Title: Proteome of laser-microdissected peptidergic and non-peptidergic nociceptors from mouse dorsal root ganglion sections (rows 1–313 of 3449)

Nociceptors, the sensory neurons that detect painful stimuli, fall into a peptidergic class (marked by CGRP) and a non-peptidergic class (marked by P2X3). Both types were identified by immunostaining in mouse dorsal root ganglion sections, pooled cell bodies were cut out by laser microdissection, and the samples were analysed by label-free data-independent mass spectrometry. This page combines both nociceptor classes.

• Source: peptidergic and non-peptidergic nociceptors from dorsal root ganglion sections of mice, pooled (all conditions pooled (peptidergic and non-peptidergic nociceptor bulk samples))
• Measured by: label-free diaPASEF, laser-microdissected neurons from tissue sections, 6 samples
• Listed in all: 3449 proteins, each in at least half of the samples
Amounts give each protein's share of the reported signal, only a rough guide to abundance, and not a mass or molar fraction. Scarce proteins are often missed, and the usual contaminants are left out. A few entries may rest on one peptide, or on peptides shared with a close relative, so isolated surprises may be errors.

Rank	Gene	Protein name	Share (ppm)	Seen in
1	Actg1	Actin, cytoplasmic 2	20000	6/6
2	H2ac20/Hist2h2aa1	Histone H2A type 2-C	16000	6/6
3	Ubb/Ubc/Rps27a/…	Polyubiquitin-B	15000	6/6
4	Eef1a1	Elongation factor 1-alpha 1	15000	6/6
5	Hspa8	Heat shock cognate 71 kDa protein	14000	6/6
6	Tubb5	Tubulin beta-5 chain	13000	6/6
7	H3-5/H3c1/H3c2/…	Histone H3.3C	12000	6/6
8	Hsp90ab1	Heat shock protein HSP 90-beta	11000	6/6
9	Calm1/Calm2/Calm3	Calmodulin-1	9900	6/6
10	Prph	Peripherin	9700	6/6
11	Atp5f1a	ATP synthase F(1) complex subunit alpha, mitochondrial	8900	6/6
12	Tuba1a	Tubulin alpha-1A chain	8100	6/6
13	Nefl	Neurofilament light polypeptide	7600	6/6
14	Vim	Vimentin	6800	6/6
15	Trap1	Heat shock protein 75 kDa, mitochondrial	6600	6/6
16	H2bc14/H2bc9/H2bc18/…	Histone H2B type 1-M	5900	6/6
17	S100a6	Protein S100-A6	5400	6/6
18	Hnrnpa2b1	Heterogeneous nuclear ribonucleoproteins A2/B1	5300	6/6
19	Atp5f1b	ATP synthase F(1) complex catalytic subunit beta, mitochondrial	5200	6/6
20	Ywhag	14-3-3 protein gamma	5100	6/6
21	Tubb4a	Tubulin beta-4A chain	5000	6/6
22	Nefm	Neurofilament medium polypeptide	5000	6/6
23	H4c1	Histone H4	4800	6/6
24	Fabp7	Fatty acid-binding protein, brain	4700	6/6
25	Gapdh	Glyceraldehyde-3-phosphate dehydrogenase	4300	6/6
26	Mapk3	Mitogen-activated protein kinase 3	4200	6/6
27	Aldoa	Fructose-bisphosphate aldolase A	4200	6/6
28	Ppia	Peptidyl-prolyl cis-trans isomerase A	4200	6/6
29	Sfn	14-3-3 protein sigma	4000	6/6
30	Tubb3	Tubulin beta-3 chain	4000	6/6
31	Nefh	Neurofilament heavy polypeptide	4000	6/6
32	Anxa5	Annexin A5	3900	6/6
33	Mtco2	Cytochrome c oxidase subunit 2	3800	6/6
34	Slc25a4	ADP/ATP translocase 1	3800	6/6
35	Tppp3	Tubulin polymerization-promoting protein family member 3	3500	6/6
36	H1-4	Histone H1.4	3300	6/6
37	Cs	Citrate synthase, mitochondrial	3200	6/6
38	Rpl15	Large ribosomal subunit protein eL15	3100	6/6
39	Eef1g	Elongation factor 1-gamma	3100	6/6
40	Rpl27a	Large ribosomal subunit protein uL15	3100	6/6
41	Mapk1	Mitogen-activated protein kinase 1	3000	6/6
42	Hspa5	Endoplasmic reticulum chaperone BiP	2900	6/6
43	Txn	Thioredoxin	2900	6/6
44	Nxn	Nucleoredoxin	2800	6/6
45	Pdia3	Protein disulfide-isomerase A3	2800	6/6
46	Actbl2	Beta-actin-like protein 2	2700	6/6
47	Cfl1	Cofilin-1	2600	6/6
48	Sncg	Gamma-synuclein	2600	6/6
49	Eef2	Elongation factor 2	2500	6/6
50	Hsp90b1	Endoplasmin	2500	6/6
51	Pkm	Pyruvate kinase PKM	2400	6/6
52	Rpsa	Small ribosomal subunit protein uS2	2400	6/6
53	Hsp90aa1	Heat shock protein HSP 90-alpha	2300	6/6
54	Anxa2	Annexin A2	2300	6/6
55	Psmd11	26S proteasome non-ATPase regulatory subunit 11	2300	6/6
56	Rpl18	Large ribosomal subunit protein eL18	2300	6/6
57	Rps14	Small ribosomal subunit protein uS11	2200	6/6
58	Col1a1	Collagen alpha-1(I) chain	2100	6/6
59	Rpl6	Large ribosomal subunit protein eL6	2100	6/6
60	Mdh2	Malate dehydrogenase, mitochondrial	2000	6/6
61	Rpl8	Large ribosomal subunit protein uL2	2000	6/6
62	Rpl13	Large ribosomal subunit protein eL13	2000	6/6
63	Atp5if1	ATPase inhibitor, mitochondrial	2000	6/6
64	Dpysl2	Dihydropyrimidinase-related protein 2	2000	6/6
65	Uchl1	Ubiquitin carboxyl-terminal hydrolase isozyme L1	2000	6/6
66	Tubb2a	Tubulin beta-2A chain	1900	6/6
67	Got2	Aspartate aminotransferase, mitochondrial	1900	6/6
68	Rpl23a	Large ribosomal subunit protein uL23	1800	6/6
69	Anxa6	Annexin A6	1800	6/6
70	Dpysl3	Dihydropyrimidinase-related protein 3	1700	6/6
71	Rpl19	Large ribosomal subunit protein eL19	1700	6/6
72	Eif4a2	Eukaryotic initiation factor 4A-II	1700	6/6
73	Ldha	L-lactate dehydrogenase A chain	1700	6/6
74	Lmna	Prelamin-A/C	1600	6/6
75	Dlat	Dihydrolipoyllysine-residue acetyltransferase component of pyruvate dehydrogenase complex, mitochondrial	1600	6/6
76	Ckb	Creatine kinase B-type	1600	6/6
77	Rpl31	Large ribosomal subunit protein eL31	1600	6/6
78	Tkt	Transketolase	1500	6/6
79	Rps12	Small ribosomal subunit protein eS12	1500	6/6
80	Rps18	Small ribosomal subunit protein uS13	1500	6/6
81	Rps3a	Small ribosomal subunit protein eS1	1500	6/6
82	Ddost	Dolichyl-diphosphooligosaccharide--protein glycosyltransferase 48 kDa subunit	1500	6/6
83	Ahnak	AHNAK nucleoprotein (desmoyokin)	1500	6/6
84	Aco2	Aconitate hydratase, mitochondrial	1500	6/6
85	Prdx1	Peroxiredoxin-1	1400	6/6
86	Lrrc59	Leucine-rich repeat-containing protein 59	1400	6/6
87	Mdh1	Malate dehydrogenase, cytoplasmic	1400	6/6
88	Atp5f1d	ATP synthase F(1) complex subunit delta, mitochondrial	1400	6/6
89	Fxr1	RNA-binding protein FXR1	1400	6/6
90	Rplp2	Large ribosomal subunit protein P2	1400	6/6
91	Rps6	Small ribosomal subunit protein eS6	1400	6/6
92	G3bp2	Ras GTPase-activating protein-binding protein 2	1300	6/6
93	Pdha1	Pyruvate dehydrogenase E1 component subunit alpha, somatic form, mitochondrial	1300	6/6
94	Rps9	Small ribosomal subunit protein uS4	1300	6/6
95	Praf2	PRA1 family protein 2	1300	6/6
96	Hnrnpm	Heterogeneous nuclear ribonucleoprotein M	1300	6/6
97	Ywhaz	14-3-3 protein zeta/delta	1300	6/6
98	Rps15a	Small ribosomal subunit protein uS8	1300	6/6
99	Epdr1	Mammalian ependymin-related protein 1	1300	6/6
100	Avil	Advillin	1300	6/6
101	Cct3	T-complex protein 1 subunit gamma	1300	6/6
102	Hspe1	10 kDa heat shock protein, mitochondrial	1200	6/6
103	Tuba4a	Tubulin alpha-4A chain	1200	6/6
104	Rps13	Small ribosomal subunit protein uS15	1200	6/6
105	H1-0	Histone H1.0	1200	6/6
106	Rps25	Small ribosomal subunit protein eS25	1200	6/6
107	Vcp	Transitional endoplasmic reticulum ATPase	1200	6/6
108	Vdac2	Non-selective voltage-gated ion channel VDAC2	1200	6/6
109	Dynlrb1	Dynein light chain roadblock-type 1	1200	6/6
110	Ywhah	14-3-3 protein eta	1200	6/6
111	Rps3	Small ribosomal subunit protein uS3	1200	6/6
112	Dync1h1	Cytoplasmic dynein 1 heavy chain 1	1200	6/6
113	Rpl35a	Large ribosomal subunit protein eL33	1200	6/6
114	Atp5mf	ATP synthase F(0) complex subunit f, mitochondrial	1200	6/6
115	Eef1d	Elongation factor 1-delta	1200	6/6
116	Cct4	T-complex protein 1 subunit delta	1100	6/6
117	Rack1	Small ribosomal subunit protein RACK1	1100	6/6
118	Nipsnap1	Protein NipSnap homolog 1	1100	6/6
119	Eprs1	Bifunctional glutamate/proline--tRNA ligase	1100	6/6
120	Rpl30	Large ribosomal subunit protein eL30	1100	6/6
121	Eno1	Alpha-enolase	1100	6/6
122	Plec	Plectin	1100	6/6
123	Hnrnpa1	Heterogeneous nuclear ribonucleoprotein A1	1100	6/6
124	Psma4	Proteasome subunit alpha type-4	1100	6/6
125	Ogdh	2-oxoglutarate dehydrogenase complex component E1	1100	6/6
126	Gls	Glutaminase kidney isoform, mitochondrial	1100	6/6
127	Mlec	Malectin	1100	6/6
128	Gnb2	Guanine nucleotide-binding protein G(I)/G(S)/G(T) subunit beta-2	1100	6/6
129	Srsf3	Serine/arginine-rich splicing factor 3	1000	6/6
130	Col28a1	Collagen alpha-1(XXVIII) chain	1000	6/6
131	Ddx5	Probable ATP-dependent RNA helicase DDX5	1000	6/6
132	Cend1	Cell cycle exit and neuronal differentiation protein 1	1000	6/6
133	Stxbp1	Syntaxin-binding protein 1	1000	6/6
134	Srsf6	Serine/arginine-rich splicing factor 6	1000	6/6
135	Hspa9	Stress-70 protein, mitochondrial	1000	6/6
136	Nacad	NAC-alpha domain-containing protein 1	1000	6/6
137	Atp1a1	Sodium/potassium-transporting ATPase subunit alpha-1	1000	6/6
138	Immt	MICOS complex subunit Mic60	1000	6/6
139	Rps2	Small ribosomal subunit protein uS5	1000	6/6
140	Serpinb6	Serpin B6	1000	6/6
141	Elavl4	ELAV-like protein 4	1000	6/6
142	Rps8	Small ribosomal subunit protein eS8	1000	6/6
143	Acaa2	3-ketoacyl-CoA thiolase, mitochondrial	1000	6/6
144	Sugt1	Protein SGT1 homolog	1000	6/6
145	Hnrnpa3	Heterogeneous nuclear ribonucleoprotein A3	1000	6/6
146	Pabpc1	Polyadenylate-binding protein 1	1000	6/6
147	Rpl10a	Large ribosomal subunit protein uL1	1000	6/6
148	Ldhb	L-lactate dehydrogenase B chain	990	6/6
149	Arhgdia	Rho GDP-dissociation inhibitor 1	990	6/6
150	Dbi	Acyl-CoA-binding protein	990	6/6
151	Tubb4b	Tubulin beta-4B chain	980	6/6
152	Calr	Calreticulin	980	6/6
153	Ncl	Nucleolin	980	6/6
154	Rpl14	Large ribosomal subunit protein eL14	970	6/6
155	Pygb	Glycogen phosphorylase, brain form	970	6/6
156	Dctn3	Dynactin subunit 3	960	6/6
157	Hspb1	Heat shock protein beta-1	950	6/6
158	Prdx2	Peroxiredoxin-2	950	6/6
159	Hspd1	60 kDa heat shock protein, mitochondrial	950	6/6
160	Rps19	Small ribosomal subunit protein eS19	950	6/6
161	Rpl26	Large ribosomal subunit protein uL24	940	6/6
162	Hnrnpu	Heterogeneous nuclear ribonucleoprotein U	940	6/6
163	Cox5a	Cytochrome c oxidase subunit 5A, mitochondrial	930	6/6
164	Hadhb	Trifunctional enzyme subunit beta, mitochondrial	930	6/6
165	Cox5b	Cytochrome c oxidase subunit 5B, mitochondrial	930	6/6
166	Rps26	Small ribosomal subunit protein eS26	920	6/6
167	Rps4x	Small ribosomal subunit protein eS4	920	6/6
168	Rpl27	Large ribosomal subunit protein eL27	920	6/6
169	Sfpq	Splicing factor, proline- and glutamine-rich	920	6/6
170	Atp6v1b2	V-type proton ATPase subunit B, brain isoform	910	6/6
171	Slc25a3	Solute carrier family 25 member 3	900	6/6
172	Hnrnpk	Heterogeneous nuclear ribonucleoprotein K	900	6/6
173	Elavl2	ELAV-like protein 2	890	6/6
174	Sh3bgrl3	SH3 domain-binding glutamic acid-rich-like protein 3	890	6/6
175	Myl6	Myosin light polypeptide 6	890	6/6
176	Rps21	Small ribosomal subunit protein eS21	890	6/6
177	Gsn	Gelsolin	890	6/6
178	Slc25a1	Tricarboxylate transport protein, mitochondrial	870	6/6
179	Rps5	Small ribosomal subunit protein uS7	870	6/6
180	Snrpg	Small nuclear ribonucleoprotein G	870	6/6
181	Msn	Moesin	860	6/6
182	Cox6c	Cytochrome c oxidase subunit 6C	860	6/6
183	Rps7	Small ribosomal subunit protein eS7	850	6/6
184	Prx	Periaxin	840	6/6
185	Hk1	Hexokinase-1	840	6/6
186	Dars1	Aspartate--tRNA ligase, cytoplasmic	830	6/6
187	Rps16	Small ribosomal subunit protein uS9	830	6/6
188	Actr1a	Alpha-centractin	830	6/6
189	Pcbp3	Poly(rC)-binding protein 3	830	6/6
190	Rbmx	RNA-binding motif protein, X chromosome	830	6/6
191	Cct6a	T-complex protein 1 subunit zeta	820	6/6
192	Cox4i1	Cytochrome c oxidase subunit 4 isoform 1, mitochondrial	820	6/6
193	Pdia6	Protein disulfide-isomerase A6	820	6/6
194	Cltc	Clathrin heavy chain 1	820	6/6
195	S100a10	Protein S100-A10	810	6/6
196	Hnrnpl	Heterogeneous nuclear ribonucleoprotein L	810	6/6
197	Stip1	Stress-induced-phosphoprotein 1	800	6/6
198	Gpi	Glucose-6-phosphate isomerase	800	6/6
199	Ddx3x	ATP-dependent RNA helicase DDX3X	790	6/6
200	Ddx39b	Spliceosome RNA helicase Ddx39b	790	6/6
201	Hnrnph1	Heterogeneous nuclear ribonucleoprotein H	780	6/6
202	Vwa5a	von Willebrand factor A domain-containing protein 5A	780	6/6
203	Atp5pb	ATP synthase peripheral stalk subunit b, mitochondrial	780	6/6
204	Suco	SUN domain-containing ossification factor	780	6/6
205	Map1b	Microtubule-associated protein 1B	770	6/6
206	Rps28	Small ribosomal subunit protein eS28	770	6/6
207	Rps27l	Small ribosomal subunit protein eS27-like	770	6/6
208	Slc25a5	ADP/ATP translocase 2	770	6/6
209	Dlst	Dihydrolipoyllysine-residue succinyltransferase component of 2-oxoglutarate dehydrogenase complex, mitochondrial	760	6/6
210	Tcp1	T-complex protein 1 subunit alpha	760	6/6
211	Etfa	Electron transfer flavoprotein subunit alpha, mitochondrial	760	6/6
212	Ppib	Peptidyl-prolyl cis-trans isomerase B	760	6/6
213	Rpl3	Large ribosomal subunit protein uL3	760	6/6
214	Rufy3	Protein RUFY3	750	6/6
215	Hmgcs1	Hydroxymethylglutaryl-CoA synthase, cytoplasmic	750	6/6
216	Acly	ATP-citrate synthase	750	6/6
217	Macroh2a1	Core histone macro-H2A.1	750	6/6
218	Rps23	Small ribosomal subunit protein uS12	740	6/6
219	Tagln2	Transgelin-2	740	6/6
220	Eef1b	Elongation factor 1-beta	740	6/6
221	Dnm1l	Dynamin-1-like protein	730	6/6
222	Rab35	Ras-related protein Rab-35	730	6/6
223	Sptan1	Spectrin alpha chain, non-erythrocytic 1	730	6/6
224	Pdhb	Pyruvate dehydrogenase E1 component subunit beta, mitochondrial	730	6/6
225	Lamc1	Laminin subunit gamma-1	730	6/6
226	Fus	RNA-binding protein FUS	720	6/6
227	Rpl7a	Large ribosomal subunit protein eL8	720	6/6
228	Rpl28	Large ribosomal subunit protein eL28	720	6/6
229	Pura	Transcriptional activator protein Pur-alpha	720	6/6
230	Rpl22	Large ribosomal subunit protein eL22	710	6/6
231	Etfb	Electron transfer flavoprotein subunit beta	710	6/6
232	Prdx5	Peroxiredoxin-5, mitochondrial	710	6/6
233	Rbfox3	RNA binding protein fox-1 homolog 3	700	6/6
234	Idh1	Isocitrate dehydrogenase [NADP] cytoplasmic	700	6/6
235	Atp5f1c	ATP synthase F(1) complex subunit gamma, mitochondrial	700	6/6
236	Rac1	Ras-related C3 botulinum toxin substrate 1	690	6/6
237	Rpl23	Large ribosomal subunit protein uL14	690	6/6
238	Hadha	Trifunctional enzyme subunit alpha, mitochondrial	690	6/6
239	Atp1a2	Sodium/potassium-transporting ATPase subunit alpha-2	690	6/6
240	Rpl12	Large ribosomal subunit protein uL11	690	6/6
241	Rpn1	Dolichyl-diphosphooligosaccharide--protein glycosyltransferase subunit 1	680	6/6
242	Acsl6	Long-chain-fatty-acid--CoA ligase 6	680	6/6
243	Vapb	Vesicle-associated membrane protein-associated protein B	680	6/6
244	Rars1	Arginine--tRNA ligase, cytoplasmic	670	6/6
245	Rpl4	Large ribosomal subunit protein uL4	670	6/6
246	Abcb6	ATP-binding cassette sub-family B member 6	670	5/6
247	Fkbp1a	Peptidyl-prolyl cis-trans isomerase FKBP1A	670	6/6
248	Fkbp2	Peptidyl-prolyl cis-trans isomerase FKBP2	670	6/6
249	Atp6v1a	V-type proton ATPase catalytic subunit A	670	6/6
250	Rps11	Small ribosomal subunit protein uS17	670	6/6
251	Ndufv2	NADH dehydrogenase [ubiquinone] flavoprotein 2, mitochondrial	660	6/6
252	Tufm	Elongation factor Tu, mitochondrial	660	6/6
253	Rbms1	RNA-binding motif, single-stranded-interacting protein 1	660	6/6
254	Cct8	T-complex protein 1 subunit theta	660	6/6
255	Nsf	Vesicle-fusing ATPase	660	6/6
256	Phgdh	D-3-phosphoglycerate dehydrogenase	660	6/6
257	Farsb	Phenylalanine--tRNA ligase beta subunit	660	6/6
258	Cct7	T-complex protein 1 subunit eta	660	6/6
259	Uqcrc1	Cytochrome b-c1 complex subunit 1, mitochondrial	660	6/6
260	Phf24	PHD finger protein 24	660	6/6
261	Copb2	Coatomer subunit beta'	650	6/6
262	Psmd13	26S proteasome non-ATPase regulatory subunit 13	650	6/6
263	Lamb2	Laminin subunit beta-2	650	6/6
264	Atp1b1	Sodium/potassium-transporting ATPase subunit beta-1	650	6/6
265	Ahnak2	AHNAK nucleoprotein 2	650	6/6
266	Cplx1	Complexin-1	650	6/6
267	Gdi2	Rab GDP dissociation inhibitor beta	650	6/6
268	Iars1	Isoleucine--tRNA ligase, cytoplasmic	650	6/6
269	Hint1	Adenosine 5'-monophosphoramidase HINT1	640	6/6
270	Fabp5	Fatty acid-binding protein 5	640	6/6
271	Psma1	Proteasome subunit alpha type-1	640	6/6
272	Cd9	CD9 antigen	640	6/6
273	Ephx1	Epoxide hydrolase 1	640	6/6
274	Psmb6	Proteasome subunit beta type-6	640	6/6
275	Vars1	Valine--tRNA ligase	640	6/6
276	Fasn	Fatty acid synthase	630	6/6
277	Syncrip	Heterogeneous nuclear ribonucleoprotein Q	630	6/6
278	Psmb7	Proteasome subunit beta type-7	630	6/6
279	Rps24	Small ribosomal subunit protein eS24	630	6/6
280	Sptbn1	Spectrin beta chain, non-erythrocytic 1	620	6/6
281	Phb1	Prohibitin 1	620	6/6
282	Prdx4	Peroxiredoxin-4	620	6/6
283	Ptbp3	Polypyrimidine tract-binding protein 3	620	6/6
284	Ywhab	14-3-3 protein beta/alpha	610	6/6
285	Pcbp1	Poly(rC)-binding protein 1	610	6/6
286	Cct2	T-complex protein 1 subunit beta	610	6/6
287	Srsf2	Serine/arginine-rich splicing factor 2	610	6/6
288	Matr3	Matrin-3	610	6/6
289	Rab11b	Ras-related protein Rab-11B	600	6/6
290	Mif	Macrophage migration inhibitory factor	600	6/6
291	Rpl35	Large ribosomal subunit protein uL29	600	6/6
292	Stmn1	Stathmin	600	6/6
293	Idh3b	Isocitrate dehydrogenase	600	6/6
294	Tardbp	TAR DNA-binding protein 43	600	6/6
295	Atp5po	ATP synthase peripheral stalk subunit OSCP, mitochondrial	590	6/6
296	Uba1	Ubiquitin-like modifier-activating enzyme 1	590	6/6
297	Nomo1	BOS complex subunit NOMO1	590	6/6
298	Copa	Coatomer subunit alpha	590	6/6
299	Sub1	Activated RNA polymerase II transcriptional coactivator p15	590	6/6
300	Taldo1	Transaldolase	590	6/6
301	Lmnb1	Lamin-B1	580	6/6
302	Ube2n	Ubiquitin-conjugating enzyme E2 N	580	6/6
303	Ywhae	14-3-3 protein epsilon	580	6/6
304	Eml1	Echinoderm microtubule-associated protein-like 1	580	6/6
305	Pgk1	Phosphoglycerate kinase 1	580	6/6
306	Rpl21	Large ribosomal subunit protein eL21	580	6/6
307	Acot7	Cytosolic acyl coenzyme A thioester hydrolase	580	6/6
308	Lama2	Laminin subunit alpha-2	570	6/6
309	Lman1	Protein ERGIC-53	570	6/6
310	Atp2a2	Sarcoplasmic/endoplasmic reticulum calcium ATPase 2	570	6/6
311	Col4a2	Collagen alpha-2(IV) chain	570	6/6
312	Canx	Calnexin	570	6/6
313	Gna13	Guanine nucleotide-binding protein subunit alpha-13	570	6/6

Neuronal cytoskeletal proteins such as peripherin, the neurofilaments and beta-III tubulin rank high, as do histones and mitochondrial proteins. The satellite glial cell marker Fabp7 ranks above beta-III tubulin and neurofilament heavy chain, which indicates satellite glia cut out together with the small nociceptor somata.